== Lactococcus lactis Cysteine--tRNA ligase (cysS) ==

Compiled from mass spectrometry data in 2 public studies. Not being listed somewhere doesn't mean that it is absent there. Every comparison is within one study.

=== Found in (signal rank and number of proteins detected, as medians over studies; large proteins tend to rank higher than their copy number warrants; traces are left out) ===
* cultured cells [no. 380 of 890 (1 study)]
* cultured cells [no. 540 of 1000 (1 study)]

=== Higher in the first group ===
* pH 8 vs pH 6 — Lactococcus lactis subsp. lactis biovar diacetylactis FM03 cells from lactose-limited chemostats — 1.8× (n=4)
* pH 8 vs pH 7 — Lactococcus lactis subsp. lactis biovar diacetylactis FM03 cells from lactose-limited chemostats — 1.8× (n=4)